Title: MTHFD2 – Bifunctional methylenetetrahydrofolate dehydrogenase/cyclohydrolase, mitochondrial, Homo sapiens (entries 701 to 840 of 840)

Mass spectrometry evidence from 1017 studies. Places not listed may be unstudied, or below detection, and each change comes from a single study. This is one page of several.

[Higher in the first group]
human WI-38 fibroblasts replicatively senescent at population doubling level 68 | RAD23B siRNA vs non-targeting control siRNA, in replicatively senescent cells | 1.6× (n=4)

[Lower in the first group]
human 22Rv1 prostate cancer cells | PeS-9 (4 µM, 48 h) vs DMSO vehicle | 1.9× (n=3)
human A431 epidermoid carcinoma cells | gefitinib (48 h) vs untreated, both with control siRNA | 1.3× (n=3)
human A549 lung carcinoma cells | cisplatin vs dimethylformamide vehicle | 1.7× (n=5)
human BT-549 breast cancer cells vs human MCF-10A breast epithelial cells | BT-549 triple-negative breast cancer cells vs non-tumorigenic MCF-10A cells | 2.6× (n=9)
human C3A hepatocellular carcinoma cells | 3D culture vs 2D culture | 1.6× (n=3)
human Calu-3 cells | SARS-CoV-2 infection (24 h) vs mock | 1.4× (n=3)
chronically stimulated human primary CD8+ T cells expanded in culture | TWS119 (7 µmol/L) vs DMSO | 1.8× (n=3)
human cerebral organoids derived from stem cells | day 25 vs day 0 of differentiation | 1.9× (n=4)
human cerebral organoids derived from stem cells | day 43 vs day 0 of differentiation | 3× (n=4)
human cerebral organoids derived from stem cells | day 70 vs day 0 of differentiation | 3.4× (n=4)
human cerebral organoids derived from stem cells | day 120 vs day 0 of differentiation | 3.4× (n=4)
cultured human cells (FamC set) | Torin vs DMSO | 1.3× (n=4)
human Daoy medulloblastoma cells | LIN28B siRNA vs non-targeting control siRNA | 1.9× (n=3)
human neural stem cells differentiated in culture for 14 days vs human neural stem cells in culture | 14 days of differentiation (PBS) vs undifferentiated | 6.1× (n=3)
adipocytes differentiated in culture from stromal vascular fraction cells of human subcutaneous adipose tissue | rosiglitazone vs solvent control | 1.9× (n=7)
embryoid bodies differentiated from human hi12 iPSCs vs human hi12 induced pluripotent stem cells | embryoid bodies vs iPSCs | 1.6× (n=3)
embryoid bodies differentiated from human H9 embryonic stem cells vs human H9 embryonic stem cells | embryoid body differentiation vs undifferentiated stem cells | 1.6× (n=3)
embryoid bodies differentiated from human HS980 embryonic stem cells vs human HS980 embryonic stem cells | embryoid body differentiation vs undifferentiated stem cells | 2.1× (n=3)
human EW-22 Ewing sarcoma cells with doxycycline-inducible EWSR1-FLI1 shRNA | doxycycline-induced EWSR1-FLI1 knockdown vs untreated | 1.5× (n=3)
human EW-3 Ewing sarcoma cells with doxycycline-inducible EWSR1-ERG shRNA | doxycycline-induced EWSR1-ERG knockdown vs untreated | 1.7× (n=3)
human gingival fibroblasts cultured in vitro | HSV-1 infection 48 h vs 0 h | 1.5× (n=3)
human GSC456 glioblastoma stem cells | YRDC knockdown vs control knockdown, both in high threonine medium | 1.3× (n=4)
human HAP1 cells | IFNα2a vs untreated, in USP18 knockout | 1.6× (n=3)
human HCC827 lung adenocarcinoma cells | gefitinib-resistant HCC827/GR vs parental HCC827 | 2.3× (n=3)
human HCT116 colorectal cancer cells | CSC-enriched spheroids in serum-free 3D culture vs adherent parental cells in serum-containing medium | 1.7× (n=3)
human HEK293T cells | chronic heat stress 39 °C for 4 days vs 37 °C, wild type | 1.8× (n=3)
human HEK293T cells | chronic heat stress 39 °C for 1 day vs 37 °C, Hsp90α knockout | 1.5× (n=3)
human HEK293T cells | chronic heat stress 39 °C for 4 days vs 37 °C, Hsp90α knockout | 2.5× (n=3)
human HEK293T cells | chronic heat stress 39 °C for 1 day vs 37 °C, Hsp90β knockout | 1.6× (n=3)
human HEK293T cells | chronic heat stress 39 °C for 4 days vs 37 °C, Hsp90β knockout | 2.4× (n=3)
human induced pluripotent stem cells undergoing hepatogenic differentiation | day 12 of hepatogenic differentiation vs day 0 undifferentiated | 19× (n=4)
human HFFF-TERT telomerase-immortalised foreskin fibroblasts | MVA infection with cytosine arabinoside (18 h) vs mock-infected | 1.3× (n=2)
human Hs578T breast cancer cells | CD44 siRNA knockdown vs control | 1.3× (n=3)
human HT-1080 fibrosarcoma cells | miR-940 overexpression vs control pre-miR transfection | 2.2× (n=4)
human HT-1080 fibrosarcoma cells | elesclomol with CuCl2 vs vehicle (DMSO) | 1.3× (n=3)
human hTERT RPE-1 retinal pigment epithelial cells | ionizing radiation-induced senescence vs proliferating cells | 2.6× (n=4)
human imBMEP-A immortalized bone marrow erythroid progenitor cells | day 7 vs day 0 of differentiation | 2.9× (n=8)
proliferative early-passage human IMR90 lung fibroblasts | Inflachromene (5 days) vs untreated | 2.6× (n=3)
induced hepatocytes differentiated from human iPSCs in culture vs human induced pluripotent stem cells | induced hepatocytes vs iPSCs, both control | 5.4× (n=5)
human hiPSC-derived Ngn2-induced neurons vs human hiPSCs | Ngn2-induced neurons (18 days) vs hiPSCs | 4.7× (n=2)
H9 human embryonic stem cells differentiating into induced neurons by NGN2 induction | day 4 vs day 0 of neuronal differentiation | 1.5× (n=2)
human iPSC-derived NGN2-induced glial-free excitatory neurons (igNeurons) differentiated from iPSCs | 9 days of differentiation vs undifferentiated iPSCs | 2.2× (n=3)
human iPSC-derived cardiomyocytes | day 60 vs day 5 of maturation, wild type | 6× (n=3)
human induced pluripotent stem cells differentiated into keratinocytes in culture | day 17 of differentiation vs day 0 | 2.4× (n=5)
human KOLF2.1J iPSCs differentiated into neurons in culture | day 21 of neuronal differentiation vs undifferentiated iPSCs | 2× (n=5)
human KOLF2.1J iPSCs differentiated into neurons in culture | day 28 of neuronal differentiation vs undifferentiated iPSCs | 1.6× (n=5)
human NGN3-inducible iPSC-derived neurons (NGN3m line) differentiated in culture | day 3 vs day 0 of doxycycline-induced NGN3 differentiation | 1.6× (n=3)
human iPSC-derived (KOLF2.1J) neurons differentiated for 21 days | H1N1 (MOI 5, 5 days) vs mock infection | 2.1× (n=3)
human iPSC-derived (KOLF2.1J) neurons differentiated for 21 days | HSV-1 (MOI 0.1, 5 days) vs mock infection | 2.7× (n=3)
human iPSC-derived (KOLF2.1J) neurons differentiated for 21 days | HSV-1 (MOI 1, 5 days) vs mock infection | 2.5× (n=3)
human Ff-I01 iPSCs differentiated into hepatocyte-like cells in 2D culture | day 9 of differentiation vs day 0 iPSCs | 1.5× (n=3)
human Ff-I01 iPSCs differentiated into hepatocyte-like cells in 2D culture | day 11 of differentiation vs day 0 iPSCs | 2.7× (n=3)
human Ff-I01 iPSCs differentiated into hepatocyte-like cells in 2D culture | day 13 of differentiation vs day 0 iPSCs | 2.9× (n=3)
human JMSU1 bladder cancer cells | erdafitinib-resistant vs parental | 1.5× (n=3)
lysosomes isolated by Lyso-IP from human K562 CRISPRi cells (total lysosomal extract) | MYLIP knockdown vs non-targeting control | 1.5× (n=3)
human LNCaP cells grown in charcoal-stripped serum medium | 10 nM R1881 vs ethanol vehicle | 2.6× (n=3)
human LUHMES cells differentiated towards neurons in culture | day 15 of differentiation vs day 0, wild type | 4.1× (n=3)
human MCF10A cells | TGF-β1 (10 days) vs untreated | 1.4× (n=2)
human MCF-7 breast cancer cells FACS-sorted from 3D spheroids | co-culture with neural progenitor cells vs spheroids alone | 1.3× (n=4)
human MCF7 breast cancer cells | long-term estrogen-deprived (LTED) cells in their own estrogen-free medium vs parental cells in normal medium | 1.8× (n=3)
human MCF7 breast cancer cells | long-term estrogen deprivation vs parental regular medium | 1.7× (n=3)
human MDA-MB-231 breast cancer cells | CD44 siRNA knockdown vs control | 1.4× (n=3)
human MDA-MB-231 breast cancer cells | palbociclib (7 days) vs DMSO, in serum-containing medium | 1.7× (n=2)
human MDA-MB-231 breast cancer cells | palbociclib (7 days) vs DMSO, serum-free medium for the last 24 h | 1.6× (n=3)
human MDA-MB-231 triple-negative breast cancer cells | TR-57 (150 nM, 48 h) vs DMSO vehicle | 2× (n=11)
human MDA-MB-231 breast cancer cells vs human MCF-10A breast epithelial cells | MDA-MB-231 triple-negative breast cancer cells vs non-tumorigenic MCF-10A cells | 160× (n=9)
human MOLM-14 acute myeloid leukemia cells | 100 nM crenolanib vs DMSO control | 1.8× (n=3)
human MOLM-14 acute myeloid leukemia cells | crenolanib plus HPI-1 combination vs DMSO control | 1.8× (n=3)
primary human monocyte-derived macrophages differentiated in vitro from blood CD14+ monocytes | M2c (M-CSF, then IL-10) vs M1 (GM-CSF, then LPS and IFN-γ) | 6.2× (n=4)
human NB1 neuroblastoma cells | ALKAL2 with lorlatinib vs ALKAL2 alone, 24 h | 1.7× (n=2)
human NCI-H1975 lung carcinoma cells | TGF-beta (24 h) vs unstimulated | 1.9× (n=3)
3D neural stem cell spheroids derived from human SBAD2 iPSCs by neural induction vs human SBAD2 induced pluripotent stem cells | day 21 neural stem cells vs day 0 iPSCs | 6× (n=5)
human high-grade serous ovarian cancer cells | MEK inhibitor (72 h) vs DMSO | 1.5× (n=3)
human PaTu-8902 pancreatic cancer cells | 5 uM brequinar (24 h) vs DMSO | 1.5× (n=3)
human PaTu-8902 pancreatic cancer cells | 500 nM brequinar (7 days) vs DMSO | 2× (n=3)
human PaTu-8902 pancreatic cancer cells | 5 uM brequinar (7 days) vs DMSO | 4.2× (n=3)
human PaTu-8988T pancreatic cancer cells | 5 uM brequinar (24 h) vs DMSO | 1.3× (n=3)
human ReNcell neural stem cells differentiated into neurons | day 3 vs day 0 of neuronal induction, 2D culture | 7.4× (n=2)
human ReNcell neural stem cells differentiated into neurons | day 8 vs day 0 of neuronal induction, 2D culture | 8× (n=2)
human ReNcell neural stem cells differentiated into neurons | day 18 vs day 0 of neuronal induction, 2D culture | 5.1× (n=2)
human ReNcell neural stem cells differentiated into neurons | day 3 vs day 0 of neuronal induction, 3D culture | 1.9× (n=2)
human SH-SY5Y neuroblastoma cells | differentiated vs undifferentiated, wild type | 2.3× (n=3)
human SH-SY5Y neuroblastoma cells | retinoic acid in 10% FBS for 6 days vs undifferentiated | 1.9× (n=3)
human SH-SY5Y neuroblastoma cells | retinoic acid then retinoic acid plus TPA in 10% FBS for 6 days vs undifferentiated | 3.4× (n=3)
human SH-SY5Y neuroblastoma cells | retinoic acid in 3% FBS for 6 days vs undifferentiated | 2.6× (n=3)
human SH-SY5Y neuroblastoma cells | retinoic acid then retinoic acid plus TPA in 3% FBS for 6 days vs undifferentiated | 3.4× (n=3)
human SK-HEP-1 hepatocellular carcinoma cells | 3D culture vs 2D culture | 2.2× (n=4)
culture supernatant of human THP-1 cells | TNF plus cycloheximide (24 h) vs before treatment | 2.3× (n=4)
PMA-differentiated human THP-1 macrophages vs human THP-1 cells | PMA-differentiated M0 macrophages vs undifferentiated THP-1 monocytes | 1.8× (n=3)
human naive pluripotent stem cells differentiated in 2D culture toward trophectoderm | 2% DMSO vs N2B27 medium without DMSO | 2.2×
human WaGa Merkel cell carcinoma cells | TA shRNA knockdown vs no knockdown, both with doxycycline for 9 days | 2.2× (n=3)
human WaGa Merkel cell carcinoma cells | TA shRNA knockdown vs wild type (10 days) | 2.6× (n=3)
human WI-38 fibroblast cells | aging vs control | 2.4×

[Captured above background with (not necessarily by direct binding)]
glutathione-Sepharose pull-downs from human 293T cell lysate | GST-Spike tail (1237-1273) pull-down vs GST alone | 530× (n=3)
glutathione-Sepharose pull-downs from human 293T cell lysate | GST-Spike distal tail (1255-1273) pull-down vs GST alone | 27× (n=3)
anti-FLAG pull-downs from human AC16 cardiomyocytes | FLAG-PLIN5 pull-down vs FLAG-β-Gal pull-down | quantified only in PLIN5 wt IP (n=3)
anti-FLAG pull-downs from human AC16 cardiomyocytes | FLAG-PLIN5(Δ461-463) pull-down vs FLAG-β-Gal pull-down | quantified only in PLIN5 Δ461-463 IP (n=3)
streptavidin pull-downs of biotinylated proteins from human AD-293 cells transiently expressing BirA* fusions, grown with biotin | BirA*-TLK2 pull-down vs BirA* alone | 11× (n=9)
lysosome immunoprecipitates (LysoIP, HA-tagged) from patient-derived glioblastoma stem-like cells vs FLAG-tag control immunoprecipitates from patient-derived glioblastoma stem-like cells | HA lysosome IP vs FLAG control IP, both DMSO-treated | 2.6× (n=4)
streptavidin pull-downs of biotinylated proteins from human HCT116 cells expressing endogenous miniTurbo fusions | TOM20-miniTurbo BioID vs CPT1A-miniTurbo BioID control | 3.7× (n=2)
anti-FLAG immunoprecipitates from human HEK293 cells expressing FLAG-PYROXD1 vs anti-FLAG immunoprecipitates from human HEK293 cells (parental) | FLAG-PYROXD1 pull-down vs parental control, without NADP+ | quantified only in PYROXD1 no NADP+ (n=3)
Halo-tag affinity purifications from transiently transfected human 293T cells | Halo-SAP25 1-200 pull-down vs Halo alone | quantified only in SAP25 1-200 (n=2)
Strep pull-downs from human HEK293T cells | Strep-Nsp8 (with Nsp7) pull-down vs mock-transfected control pull-down | 3.7× (n=3)
anti-HA pull-downs from human HEK293T cells | HA-NS1 (F103/M106, G184) pull-down vs untransfected control | 8.6× (n=4)
anti-HA pull-downs from human HEK293T cells | full-length HA-NS1 (PR8, S103/I106, G184) pull-down vs untransfected control | 4.4× (n=4)
anti-EGFP pull-downs from human HEK293T cells | EGFP-SEPT6 with RID-CA pull-down vs empty vector control | 2.5× (n=3)
anti-FLAG pull-downs from human HEK293T cells expressing dCas9 and a CXCR4-targeting gRNA | MCP-MLLx3-HSF1 pull-down vs unfused MCP pull-down | 8× (n=4)
anti-FLAG pull-downs from human HEK293T cells expressing dCas9 and a CXCR4-targeting gRNA | MCP-E1A-HSF1-MLLx3 pull-down vs unfused MCP pull-down | 5.9× (n=4)
anti-FLAG pull-downs from human HEK293T cells expressing dCas9 and a CXCR4-targeting gRNA | MCP-VIRF2-ICP4-11-MLLx3 pull-down vs unfused MCP pull-down | 12× (n=4)
human HEK293T cells expressing EMC3-mScarlet epitope-tag constructs | ER-tag anti-HA IP vs control-tag IP | quantified only in ER IP (n=3)
anti-FLAG pull-downs from human HEK293T cells | NUDT5 Y74F-3xFlag pull-down vs untagged control pull-down | 2.1× (n=3, technical repeats)
anti-His pull-downs from human HEK293T Flp-In T-REx cells after DSP cross-linking and digitonin lysis | AFG3L2-His pull-down vs cells without His-tagged bait | 2.2× (n=4)
anti-FLAG pull-downs from human U87-MG glioblastoma cells stably expressing NCOA7-AS constructs | 3xFLAG-NCOA7-AS pull-down vs control pull-down | 100× (n=3)

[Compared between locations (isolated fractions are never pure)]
Homo sapiens CD4+ T cells | membrane/organelle fraction vs cytosol, resting cells | 2.9× higher (n=3)
Homo sapiens | fibroblasts vs embryonic stem cells | 1.8× lower (n=3)
Homo sapiens | foreskin fibroblasts vs H9 embryonic stem cells | 1.4× lower (n=3)
Homo sapiens | foreskin fibroblasts vs HS980 embryonic stem cells | 1.6× lower (n=3)
Homo sapiens foreskin fibroblasts | nuclear vs cytoplasmic fraction, mock-infected | 3.6× lower (n=3)
Homo sapiens plasma membrane | HBMEC/ciB vs hCMEC/D3 plasma membrane | 2.3× lower (n=3)
Homo sapiens | HCT116 vs HCT15 cells, both with BSA vehicle | 2× higher (n=6)
Homo sapiens HEK293F cells | nuclear fraction vs cytoplasmic fraction | 6.1× lower (n=4)
human HEK293T cells expressing cleavable epitope-tagged REEP5 | microsomes vs cell lysate | 3.4× lower (n=3)
human HEK293T cells expressing cleavable epitope-tagged SEC61b | microsomes vs cell lysate | 1.9× lower (n=3)
Homo sapiens | hepatic stellate cells vs hepatocytes | quantified only in Stellate cells (n=3)
Homo sapiens | HepG2 cells vs PH5CH hepatocytes | 4× higher (n=3)
Homo sapiens | Huh-7 Lunet hepatoma cells vs HEK293 cells | 3.4× lower (n=4)
Homo sapiens | HUVECs vs iPSCs | 3.4× lower (n=3)
Homo sapiens iPSC-derived cortical neurons | neurites vs somata, wild-type ZNF804A | 1.7× lower (n=5)
extracellular vesicles from conditioned medium of human Jurkat cells | 30,000 g pellet vs 10,000 g pellet | 3.6× lower (n=3)
extracellular vesicles from conditioned medium of human Jurkat cells | 100,000 g pellet vs 10,000 g pellet | 5.6× lower (n=3)
Homo sapiens | KURAMOCHI vs CAOV3 cells | 1.8× lower (n=6)
Homo sapiens | MCF-7 vs HEK293 cells | 1.6× lower (n=3)
extracellular vesicles from human MDA-MB-231 breast cancer cells | MoVes vs small EVs | 34× higher (n=3)
human neural stem cells | nucleus vs cytosol | 1.6× lower (n=4)
Homo sapiens | islets vs exocrine tissue, non-pregnant | 1.9× lower (n=6)
Homo sapiens | RKO cells vs iPSCs | 2× higher (n=3)
Homo sapiens | SCC-25 cells vs HSC-6 cells | 2.3× lower (n=3)
Homo sapiens | fibroblast-like synoviocytes vs mesenchymal stromal cells | 4.9× lower (n=5)

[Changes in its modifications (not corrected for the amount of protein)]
K194 GlyGly(K) remnant of ubiquitin and ISG15 conjugation (P13995): lipid droplets isolated from oleic acid-treated, Mycobacterium tuberculosis-infected human THP-1 macrophages | ISG15 knockdown vs control | 3.6× lower (n=3)